# PE 18:2_18:0

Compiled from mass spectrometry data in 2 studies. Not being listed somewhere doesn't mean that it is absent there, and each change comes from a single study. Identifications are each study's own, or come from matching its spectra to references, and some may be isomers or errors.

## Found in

U2OS cells (Homo sapiens) | 1 study
intestinal organoids (Mus musculus) | 1 study

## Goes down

mouse intestinal organoids cultured in IntestiCult medium; 10 mM fructose (24 h) vs control: 2.2x (n=3)